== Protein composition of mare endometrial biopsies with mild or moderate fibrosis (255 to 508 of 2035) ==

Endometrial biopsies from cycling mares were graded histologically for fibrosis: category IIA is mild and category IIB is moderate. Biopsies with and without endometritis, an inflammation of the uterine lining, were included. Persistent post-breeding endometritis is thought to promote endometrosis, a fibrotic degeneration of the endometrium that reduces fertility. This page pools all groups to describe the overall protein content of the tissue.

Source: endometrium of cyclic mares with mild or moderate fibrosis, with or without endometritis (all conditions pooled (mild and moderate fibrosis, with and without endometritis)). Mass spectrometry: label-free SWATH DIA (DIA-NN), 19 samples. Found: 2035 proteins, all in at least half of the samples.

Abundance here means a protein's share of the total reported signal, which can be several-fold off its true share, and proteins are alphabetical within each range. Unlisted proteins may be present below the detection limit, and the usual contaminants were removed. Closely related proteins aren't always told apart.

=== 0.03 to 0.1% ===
• A0A3Q2HLK6, BAAT/Acyl-CoA thioester hydrolase C-terminal domain-containing protein
• A0A9L0RYF4, EF-hand domain-containing protein
• ACTR3, Actin related protein 3
• AK3, GTP:AMP phosphotransferase AK3, mitochondrial
• ALDH6A1, Methylmalonate-semialdehyde/malonate-semialdehyde dehydrogenase [acylating], mitochondrial
• ALDH9A1
• ALYREF, Aly/REF export factor
• ANXA7, Annexin
• APOH, Beta-2-glycoprotein 1
• ARF4, ADP-ribosylation factor
• ATP1A1, Sodium/potassium-transporting ATPase subunit alpha-1
• ATP5PB, ATP synthase subunit b
• BANF1, Barrier-to-autointegration factor
• C3, Complement C3
• CA2, Carbonic anhydrase
• CAPZA2, F-actin-capping protein subunit alpha-2
• CCT4, T-complex protein 1 subunit delta
• CCT5, T-complex protein 1 subunit epsilon
• CLTA, Clathrin light chain
• COL1A1, Collagen type I alpha 1 chain
• COL6A3, Collagen alpha-3(VI) chain
• CP, Ceruloplasmin
• CS, Citrate synthase
• CTH, Cystathionine gamma-lyase
• DDX1, ATP-dependent RNA helicase
• DLST, Dihydrolipoyllysine-residue succinyltransferase component of 2-oxoglutarate dehydrogenase complex, mitochondrial
• DPYSL2, Dihydropyrimidinase-related protein 2
• ECHS1, Enoyl-CoA hydratase, mitochondrial
• EEF1D, Elongation factor 1-delta
• EEF1G, Elongation factor 1-gamma
• EIF5A, Eukaryotic translation initiation factor 5A
• EZR, Ezrin
• F6S2I3, glutathione transferase
• FETUB, Fetuin B
• FKBP3, peptidylprolyl isomerase
• FUBP1, Far upstream element-binding protein 1
• FUBP3, Far upstream element binding protein 3
• G6PD, Glucose-6-phosphate 1-dehydrogenase
• GANAB, Neutral alpha-glucosidase AB
• GDI1, Rab GDP dissociation inhibitor
• GLG1, Golgi apparatus protein 1
• GLUD1, Glutamate dehydrogenase 1, mitochondrial
• GPI, Glucose-6-phosphate isomerase
• HDGF, Heparin binding growth factor
• IQGAP1, Ras GTPase-activating-like protein IQGAP1
• KHDRBS1, KH domain-containing, RNA-binding, signal transduction-associated protein 1
• KHSRP, Far upstream element-binding protein 2
• LCP1, Lymphocyte cytosolic protein 1
• LGALS3, Galectin
• LMNA, Prelamin-A/C
• LOC100053416, 40S ribosomal protein S4
• MARCKS, Myristoylated alanine-rich C-kinase substrate
• MYL9, Myosin light chain 9
• NANS, N-acetylneuraminate-9-phosphate synthase
• NASP
• NUCKS1, Nuclear casein kinase and cyclin dependent kinase substrate 1
• PAICS, Bifunctional phosphoribosylaminoimidazole carboxylase/phosphoribosylaminoimidazole succinocarboxamide synthetase
• PCBP1, Poly(rC) binding protein 1
• PGM1, Phosphoglucomutase-1
• PRDX3, Thioredoxin-dependent peroxide reductase, mitochondrial
• PRDX5
• PRPS2, Ribose-phosphate pyrophosphokinase 2
• PTBP2, Polypyrimidine tract binding protein 2
• PTGR1, Prostaglandin reductase 1
• QDPR, Dihydropteridine reductase
• RAP1B, small monomeric GTPase
• RPL10A, Ribosomal protein
• RPL14, Large ribosomal subunit protein eL14
• RPL18, Ribosomal protein L18
• RPL26, Ribosomal protein L26
• RPL4, Large ribosomal subunit protein uL4
• RPL7A, 60S ribosomal protein L7a
• RPL9, Large ribosomal subunit protein uL6
• RPLP0, Large ribosomal subunit protein uL10
• RPS12, 40S ribosomal protein S12
• RPS15, 40S ribosomal protein S15
• RPS20, Small ribosomal subunit protein uS10
• RPS21, Small ribosomal subunit protein eS21
• RPS4, Small ribosomal subunit protein eS4
• RPS6, 40S ribosomal protein S6
• RPS9, Small ribosomal subunit protein uS4
• RUNDC1
• SCP2, Sterol carrier protein 2
• SEPTIN11, Septin
• SEPTIN7, Septin
• SERPINH1, Serpin H1
• SET, SET nuclear proto-onco
• SH3BGRL, SH3 domain-binding glutamic acid-rich-like protein 1
• SLC25A5, ADP/ATP translocase
• SMC1A, Structural maintenance of chromosomes protein
• SMS, Spermine synthase
• SNRPN, Small nuclear ribonucleoprotein-associated protein
• SRSF1, Serine/arginine-rich splicing factor 1
• SRSF6, Serine and arginine rich splicing factor 6
• STIP1, Stress-induced-phosphoprotein 1
• STMN1, Stathmin
• SYNCRIP
• TAF15, TATA-box binding protein associated factor 15
• TKT, transketolase
• TLN1, Talin 1
• TMPO, Thymopoietin
• TXNDC17, Thioredoxin domain-containing protein 17
• UBA1, Ubiquitin-like modifier-activating enzyme 1
• UBE2I, SUMO-conjugating enzyme UBC9
• VCL, Vinculin
• WARS1, Tryptophan--tRNA ligase, cytoplasmic
• WDR1, WD repeat-containing protein 1

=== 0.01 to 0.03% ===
• A0A3Q2HE43, RNA-binding protein FUS
• A0A3Q2HIA7, Large ribosomal subunit protein eL21
• A0A5F5PJ00, Ig-like domain-containing protein
• A0A5F5PN84, AHNAK nucleoprotein 2
• A0A5F5PZ33, Immunoglobulin V-set domain-containing protein
• A0A9L0R2T0, Uteroglobin
• A0A9L0RLJ6, NAC-A/B domain-containing protein
• ACAT1, Acetyl-CoA acetyltransferase, mitochondrial
• ACIN1, Apoptotic chromatin condensation inducer in the nucleus
• ACLY, ATP-citrate synthase
• ACO1, Cytoplasmic aconitate hydratase
• ACO2, Aconitate hydratase, mitochondrial
• ACOT6, Acyl-CoA thioesterase 6
• ACP5, Tartrate-resistant acid phosphatase type 5
• ACTR2, Actin-related protein 2
• ACY1, N-acyl-aliphatic-L-amino acid amidohydrolase
• ADH5, Alcohol dehydrogenase class-3
• ADIPOQ, Adiponectin, C1Q and collagen domain containing
• AKAP12, A-kinase anchoring protein 12
• ALCAM, CD166 antigen
• AMBP, Protein AMBP
• ANXA11, Annexin
• AP2M1, AP-2 complex subunit mu
• APEX1, DNA-(apurinic or apyrimidinic site) endonuclease
• ARPC3, Actin-related protein 2/3 complex subunit 3
• ATIC, Bifunctional purine biosynthesis protein ATIC
• ATP1B1, Sodium/potassium-transporting ATPase subunit beta
• ATP6V1E1, ATPase H+ transporting V1 subunit E1
• CALU, Calumenin
• CAP1
• CAPNS1, Calpain small subunit 1
• CCT6A, Chaperonin containing TCP1 subunit 6A
• CCT7, T-complex protein 1 subunit eta
• CIRBP, Cold-inducible RNA-binding protein
• CLIC1, Chloride intracellular channel protein 1
• CLIC4, Chloride intracellular channel protein
• CLU, Clusterin
• CNN3, Calponin
• COL6A1, Collagen alpha-1(VI) chain
• COPA, Coatomer subunit alpha
• COPB2, Coatomer subunit beta'
• CPNE3, Copine-3
• CPVL, Probable serine carboxypeptidase CPVL
• CTSB, Cathepsin B
• CTSC, Dipeptidyl peptidase 1
• CTSD, Cathepsin D
• CTTN, Src substrate cortactin
• CUTA, Protein CutA
• CYB5R3, NADH-cytochrome b5 reductase
• CYCS, Cytochrome c
• DBI, Acyl-CoA-binding protein
• DDAH2, DDAH family member 2, ADMA-independent
• DECR1, 2,4-dienoyl-CoA reductase [(3E)-enoyl-CoA-producing], mitochondrial
• DNAJC8, DnaJ homolog subfamily C member 8
• EHD2, EH domain containing 2
• EIF4B, Eukaryotic translation initiation factor 4B
• ERP29, Endoplasmic reticulum resident protein 29
• ETFA, Electron transfer flavoprotein subunit alpha
• F2, Prothrombin
• F6Z4A7, Ig-like domain-containing protein
• FABP3, Fatty acid binding protein 3
• FIS1, Mitochondrial fission 1 protein
• FMOD, Fibromodulin
• GOT2, Aspartate aminotransferase, mitochondrial
• GPD1L, Glycerol-3-phosphate dehydrogenase [NAD(+)]
• GSTM3
• HADHA, Trifunctional enzyme subunit alpha, mitochondrial
• HADHB, Trifunctional enzyme subunit beta, mitochondrial
• HEXA, Beta-hexosaminidase
• HK1, hexokinase
• HMGB2, High mobility group protein B2
• HNRNPDL, Heterogeneous nuclear ribonucleoprotein D-like
• HSPA9, Stress-70 protein, mitochondrial
• HSPB6, Heat shock protein beta-6
• HYOU1, Hypoxia up-regulated protein 1
• IDH2, Isocitrate dehydrogenase [NADP]
• ILF2, Interleukin enhancer-binding factor 2
• ISOC1, Isochorismatase domain-containing protein 1
• KCTD12, Potassium channel tetramerization domain containing 12
• LAMP2, Lysosome-associated membrane glycoprotein 2
• LAP3, Cytosol aminopeptidase
• LOC100050322, glutathione transferase
• LOC100059994, Ig-like domain-containing protein
• LOC111767503, Tumor protein D52
• LRRC59, Leucine-rich repeat-containing protein 59
• MAP4, Microtubule-associated protein
• MAP4K4, non-specific serine/threonine protein kinase
• MATR3, Matrin-3
• MTHFD1, C-1-tetrahydrofolate synthase, cytoplasmic
• MYL12B, Myosin light chain 12B
• NIPSNAP1, Nipsnap homolog 1
• NSFL1C, NSFL1 cofactor p47
• NUCB2, Nucleobindin 2
• NUDT21, Cleavage and polyadenylation specificity factor subunit 5
• OXCT1, 3-oxoacid CoA-transferase
• P38029, Alpha-1-antiproteinase 2
• PA2G4, Proliferation-associated protein 2G4
• PADI2, Peptidyl arginine deiminase 2
• PAPSS2, 3'-phosphoadenosine 5'-phosphosulfate synthase 2
• PCBP2, Poly(rC) binding protein 2
• PDCD6IP, Programmed cell death 6-interacting protein
• PDHB, Pyruvate dehydrogenase E1 component subunit beta
• PPA1, inorganic diphosphatase
• PPP2CA, Serine/threonine-protein phosphatase
• PRKCSH, Glucosidase 2 subunit beta
• PSMA1, Proteasome subunit alpha type
• PYGB, Alpha-1,4 glucan phosphorylase
• PYGL, Alpha-1,4 glucan phosphorylase
• RAB10, small monomeric GTPase
• RAB11A, small monomeric GTPase
• RAB7A, Ras-related protein Rab-7a
• RACK1, Small ribosomal subunit protein RACK1
• RAD23B
• RBM39, RNA-binding protein 39
• RBMX, RNA binding motif protein X-linked
• RPL13, 60S ribosomal protein L13
• RPL15, Ribosomal protein L15
• RPL31, Large ribosomal subunit protein eL31
• RPL5, Large ribosomal subunit protein uL18
• RPL7, Large ribosomal subunit protein uL30
• RPS14, Small ribosomal subunit protein uS11
• RPS16, Small ribosomal subunit protein uS9
• RPS26, 40S ribosomal protein S26
• RUVBL1, RuvB-like helicase
• SAR1A, small monomeric GTPase
• SARNP, SAP domain-containing ribonucleoprotein
• SEPTIN2, Septin
• SERBP1, SERPINE1 mRNA binding protein 1
• SERPINB1, Leukocyte elastase inhibitor
• SERPING1, Serpin family G member 1
• SF3B1, Splicing factor 3B subunit 1
• SND1, Staphylococcal nuclease domain-containing protein
• SNRPD2, Small nuclear ribonucleoprotein Sm D2
• SNRPD3, Small nuclear ribonucleoprotein Sm D3
• SNRPE, Small nuclear ribonucleoprotein E
• SPTAN1, Spectrin alpha chain, non-erythrocytic 1
• SRSF7, Serine/arginine-rich splicing factor 7
• SUCLG1, Succinate--CoA ligase [ADP/GDP-forming] subunit alpha, mitochondrial
• TBCA, Tubulin-specific chaperone A
• TMED10, Transmembrane p24 trafficking protein 10
• TMSB4, Thymosin beta-4
• TOP1, DNA topoisomerase I
• TPP1, Tripeptidyl-peptidase 1
• TXNDC5, Thioredoxin domain-containing protein 5
• TYMP, Thymidine phosphorylase
• XRCC1, X-ray repair cross complementing 1
• YWHAG, Tyrosine 3-monooxygenase/tryptophan 5-monooxygenase activation protein gamma